## Proteins detected in human blood plasma after Top14 abundant-protein depletion (1 to 268 of 1609)

Human blood plasma was passed over antibody columns that remove the 14 most abundant plasma proteins, including albumin, immunoglobulins, alpha-1-antitrypsin, alpha-2-macroglobulin, apolipoprotein A-I, fibrinogen, haptoglobin, orosomucoid and transferrin. The remaining proteins were digested and measured by label-free data-independent acquisition mass spectrometry. Depletion is meant to free instrument capacity for less abundant proteins, though removal is never complete.

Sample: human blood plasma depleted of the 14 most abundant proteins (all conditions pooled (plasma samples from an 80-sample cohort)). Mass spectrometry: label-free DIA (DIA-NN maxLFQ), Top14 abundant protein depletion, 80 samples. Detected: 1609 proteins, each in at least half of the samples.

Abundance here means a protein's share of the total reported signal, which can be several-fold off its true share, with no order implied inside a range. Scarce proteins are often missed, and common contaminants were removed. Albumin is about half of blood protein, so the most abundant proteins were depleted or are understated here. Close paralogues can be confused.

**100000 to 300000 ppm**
  HPX, Hemopexin

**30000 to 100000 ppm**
  AHSG, Alpha-2-HS-glycoprotein
  APOA1, Apolipoprotein A-I
  APOA2, Apolipoprotein A-II
  C3, Complement C3
  SERPING1, Plasma protease C1 inhibitor

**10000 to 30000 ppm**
  A1BG, Alpha-1B-glycoprotein
  ALB, Albumin
  APOA4, Apolipoprotein A-IV
  APOB, Apolipoprotein B-100
  APOH, Beta-2-glycoprotein 1
  C4B, Complement C4-B
  C4BPA, C4b-binding protein alpha chain
  CFB, Complement factor B
  GC, Vitamin D-binding protein
  ITIH4, Inter-alpha-trypsin inhibitor heavy chain H4
  KNG1, Kininogen-1
  SERPINA3, Alpha-1-antichymotrypsin
  SERPINC1, Antithrombin-III
  TTR, Transthyretin

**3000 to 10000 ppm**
  ADIPOQ, Adiponectin
  AFM, Afamin
  AGT, Angiotensinogen
  AMBP, Protein AMBP
  APCS, Serum amyloid P-component
  APOC1, Apolipoprotein C-I
  APOC2, Apolipoprotein C-II
  APOC3, Apolipoprotein C-III
  APOE, Apolipoprotein E
  AZGP1, Zinc-alpha-2-glycoprotein
  C1QB, Complement C1q subcomponent subunit B
  C1QC, Complement C1q subcomponent subunit C
  C1R, Complement C1r subcomponent
  C1S, Complement C1s subcomponent
  C4A, Complement C4-A
  C5, Complement C5
  C7, Complement component C7
  CFH, Complement factor H
  CLU, Clusterin
  CP, Ceruloplasmin
  F2, Prothrombin
  GSN, Gelsolin
  HRG, Histidine-rich glycoprotein
  ITIH1, Inter-alpha-trypsin inhibitor heavy chain H1
  ITIH2, Inter-alpha-trypsin inhibitor heavy chain H2
  KLKB1, Plasma kallikrein
  LRG1, Leucine-rich alpha-2-glycoprotein
  LUM, Lumican
  PLG, Plasminogen
  PROS1, Vitamin K-dependent protein S
  RBP4, Retinol-binding protein 4
  SERPINA1, Alpha-1-antitrypsin
  SERPINA6, Corticosteroid-binding globulin
  SERPIND1, Heparin cofactor 2
  SERPINF2, Alpha-2-antiplasmin
  VTN, Vitronectin

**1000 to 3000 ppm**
  A2M, Alpha-2-macroglobulin
  ACTB/ACTG1, Actin, cytoplasmic 1
  APOD, Apolipoprotein D
  APOM, Apolipoprotein M
  ATRN, Attractin
  B2M, Beta-2-microglobulin
  BAIAP3, BAI1-associated protein 3
  BCHE, Cholinesterase
  BTD, Biotinidase
  C1RL, Complement C1r subcomponent-like protein
  C2, Complement C2
  C4BPB, C4b-binding protein beta chain
  C6, Complement component C6
  C8A, Complement component C8 alpha chain
  C8B, Complement component C8 beta chain
  C9, Complement component C9
  CFHR2, Complement factor H-related protein 2
  CFI, Complement factor I
  CNDP1, Beta-Ala-His dipeptidase
  CPB2, Carboxypeptidase B2
  CPN1, Carboxypeptidase N catalytic chain
  CPN2, Carboxypeptidase N subunit 2
  ECM1, Extracellular matrix protein 1
  F10, Coagulation factor X
  F12, Coagulation factor XII
  F13B, Coagulation factor XIII B chain
  FBLN1, Fibulin-1
  FCN3, Ficolin-3
  FETUB, Fetuin-B
  GPX3, Glutathione peroxidase 3
  HABP2, Factor VII-activating protease
  HP, Haptoglobin
  IGFALS, Insulin-like growth factor-binding protein complex acid labile subunit
  IGHA1, Immunoglobulin heavy constant alpha 1
  IGHG2, Immunoglobulin heavy constant gamma 2
  IGKC, Immunoglobulin kappa constant
  ITIH3, Inter-alpha-trypsin inhibitor heavy chain H3
  ORM1, Alpha-1-acid glycoprotein 1
  P0DOX5, Immunoglobulin gamma-1 heavy chain
  P0DOX7, Immunoglobulin kappa light chain
  PGLYRP2, N-acetylmuramoyl-L-alanine amidase
  PON1, Serum paraoxonase/arylesterase 1
  PON3, Serum paraoxonase/lactonase 3
  PPBP, Platelet basic protein
  PZP, Pregnancy zone protein
  SAA4, Serum amyloid A-4 protein
  SELENOP, Selenoprotein P
  SERPINA4, Kallistatin
  SERPINA7, Thyroxine-binding globulin
  SERPINF1, Pigment epithelium-derived factor
  TF, Serotransferrin

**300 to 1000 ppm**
  ACTBL2, Beta-actin-like protein 2
  AP4M1, AP-4 complex subunit mu-1
  APOC4, Apolipoprotein C-IV
  APOF, Apolipoprotein F
  APOL1, Apolipoprotein L1
  C1QA, Complement C1q subcomponent subunit A
  C8G, Complement component C8 gamma chain
  CA1, Carbonic anhydrase 1
  CD14, Monocyte differentiation antigen CD14
  CD44, CD44 antigen
  CD5L, CD5 antigen-like
  CFD, Complement factor D
  CFHR1, Complement factor H-related protein 1
  CFHR4, Complement factor H-related protein 4
  CFHR5, Complement factor H-related protein 5
  CFP, Properdin
  CLEC3B, Tetranectin
  COMP, Cartilage oligomeric matrix protein
  CRISP3, Cysteine-rich secretory protein 3
  CRTAC1, Cartilage acidic protein 1
  CST3, Cystatin-C
  CTBS, Di-N-acetylchitobiase
  DBH, Dopamine beta-hydroxylase
  DNAH5, Dynein axonemal heavy chain 5
  F11, Coagulation factor XI
  F13A1, Coagulation factor XIII A chain
  F9, Coagulation factor IX
  FCGBP, IgGFc-binding protein
  FCGR3A, Low affinity immunoglobulin gamma Fc region receptor III-A
  FGA, Fibrinogen alpha chain
  FGB, Fibrinogen beta chain
  FGG, Fibrinogen gamma chain
  FN1, Fibronectin
  FRMPD1, FERM and PDZ domain-containing protein 1
  GGH, Gamma-glutamyl hydrolase
  GP1BA, Platelet glycoprotein Ib alpha chain
  GPLD1, Phosphatidylinositol-glycan-specific phospholipase D
  HGFAC, Hepatocyte growth factor activator serine protease
  IGFBP3, Insulin-like growth factor-binding protein 3
  IGHM, Immunoglobulin heavy constant mu
  IGLC2/IGLC3, Immunoglobulin lambda constant 2
  IL1RAP, Interleukin-1 receptor accessory protein
  LCAT, Phosphatidylcholine-sterol acyltransferase
  LDHB, L-lactate dehydrogenase B chain
  LGALS3BP, Galectin-3-binding protein
  LPA, Apolipoprotein(a)
  LYVE1, Lymphatic vessel endothelial hyaluronic acid receptor 1
  LYZ, Lysozyme C
  MASP1, Mannan-binding lectin serine protease 1
  MASP2, Mannan-binding lectin serine protease 2
  MBL2, Mannose-binding protein C
  MST1, Hepatocyte growth factor-like protein
  ORM2, Alpha-1-acid glycoprotein 2
  P0DOX8, Immunoglobulin lambda-1 light chain
  PCYOX1, Prenylcysteine oxidase 1
  PF4, Platelet factor 4
  PI16, Peptidase inhibitor 16
  PRG4, Proteoglycan 4
  PROC, Vitamin K-dependent protein C
  PROZ, Vitamin K-dependent protein Z
  PTGDS, Prostaglandin-H2 D-isomerase
  PXDN, Peroxidasin homolog
  RGPD1/RGPD2, RANBP2-like and GRIP domain-containing protein 1
  SAA1, Serum amyloid A-1 protein
  SELL, L-selectin
  SERPINA10, Protein Z-dependent protease inhibitor
  SERPINA5, Plasma serine protease inhibitor
  SHBG, Sex hormone-binding globulin
  ST7, Suppressor of tumorigenicity 7 protein
  SYNE2, Nesprin-2
  TFRC, Transferrin receptor protein 1
  TGFBI, Transforming growth factor-beta-induced protein ig-h3
  THBS1, Thrombospondin-1
  VASN, Vasorin

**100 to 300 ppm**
  ABI3BP, Target of Nesh-SH3
  ACTN1, Alpha-actinin-1
  ALDOA, Fructose-bisphosphate aldolase A
  ANPEP, Aminopeptidase N
  AOC3, Amine oxidase [copper-containing] 3
  APMAP, Adipocyte plasma membrane-associated protein
  BST1, ADP-ribosyl cyclase/cyclic ADP-ribose hydrolase 2
  CA2, Carbonic anhydrase 2
  CD163, Scavenger receptor cysteine-rich type 1 protein M130
  CDH1, Cadherin-1
  CDH13, Cadherin-13
  CDH5, Cadherin-5
  CHL1, Neural cell adhesion molecule L1-like protein
  CNTN1, Contactin-1
  COLEC10, Collectin-10
  COLEC11, Collectin-11
  CPB1, Carboxypeptidase B
  CRP, C-reactive protein
  CSF1R, Macrophage colony-stimulating factor 1 receptor
  EFEMP1, EGF-containing fibulin-like extracellular matrix protein 1
  ENPP2, Autotaxin
  F5, Coagulation factor V
  F7, Coagulation factor VII
  FCN2, Ficolin-2
  GOLGB1, Golgin subfamily B member 1
  GPNMB, Transmembrane glycoprotein NMB
  GZMM, Granzyme M
  HBA1, Hemoglobin subunit alpha
  HBB, Hemoglobin subunit beta
  HEG1, Protein HEG homolog 1
  HPR, Haptoglobin-related protein
  HSPA5, Endoplasmic reticulum chaperone BiP
  HYOU1, Hypoxia up-regulated protein 1
  ICAM1, Intercellular adhesion molecule 1
  ICOSLG, ICOS ligand
  IGFBP2, Insulin-like growth factor-binding protein 2
  IGFBP4, Insulin-like growth factor-binding protein 4
  IGFBP6, Insulin-like growth factor-binding protein 6
  IGHG4, Immunoglobulin heavy constant gamma 4
  IGHV3-30/IGHV3-30-5, Immunoglobulin heavy variable 3-30
  IGHV3-7, Immunoglobulin heavy variable 3-7
  IGHV4-34, Immunoglobulin heavy variable 4-34
  IGKV2D-29, Immunoglobulin kappa variable 2D-29
  IGKV3-20, Immunoglobulin kappa variable 3-20
  IGKV3D-11/IGKV3-11, Immunoglobulin kappa variable 3D-11
  ITIH5, Inter-alpha-trypsin inhibitor heavy chain H5
  JCHAIN, Immunoglobulin J chain
  LAMP2, Lysosome-associated membrane glycoprotein 2
  LBP, Lipopolysaccharide-binding protein
  LCN2, Neutrophil gelatinase-associated lipocalin
  LCP1, Plastin-2
  LDHA, L-lactate dehydrogenase A chain
  LILRA3, Leukocyte immunoglobulin-like receptor subfamily A member 3
  LIPA, Lysosomal acid lipase/cholesteryl ester hydrolase
  MAN1A1, Mannosyl-oligosaccharide 1,2-alpha-mannosidase IA
  MCAM, Cell surface glycoprotein MUC18
  MMRN2, Multimerin-2
  NCAM1, Neural cell adhesion molecule 1
  NRP1, Neuropilin-1
  OLFM1, Noelin
  P0DOX2, Immunoglobulin alpha-2 heavy chain
  PCOLCE, Procollagen C-endopeptidase enhancer 1
  PEPD, Xaa-Pro dipeptidase
  PFN1, Profilin-1
  PGRMC1, Membrane-associated progesterone receptor component 1
  PLTP, Phospholipid transfer protein
  PLXDC2, Plexin domain-containing protein 2
  PPIA, Peptidyl-prolyl cis-trans isomerase A
  PROCR, Endothelial protein C receptor
  PTPRG, Receptor-type tyrosine-protein phosphatase gamma
  PTPRJ, Receptor-type tyrosine-protein phosphatase eta
  PVR, Poliovirus receptor
  QSOX1, Sulfhydryl oxidase 1
  RFC1, Replication factor C subunit 1
  SERPINA11, Serpin A11
  SH3BGRL3, SH3 domain-binding glutamic acid-rich-like protein 3
  SOD3, Extracellular superoxide dismutase [Cu-Zn]
  SPARC, SPARC
  SPARCL1, SPARC-like protein 1
  SPP2, Secreted phosphoprotein 24
  SRGN, Serglycin
  TNXB, Tenascin-X
  TTN, Titin
  VCAM1, Vascular cell adhesion protein 1
  VNN1, Pantetheinase
  VWF, von Willebrand factor
  YWHAZ, 14-3-3 protein zeta/delta

Hemopexin, complement C3, fetuin-A, C1 inhibitor, vitamin D-binding protein and other mid-abundance carrier, complement and protease-inhibitor proteins rise to the top once the dominant proteins are removed. Albumin and apolipoprotein A-I remain prominent, showing that depletion of these targets is incomplete. Cell-derived proteins such as CD9, Rab7a and mitochondrial ATP synthase beta appear only at the low end, consistent with extracellular vesicles or cell debris.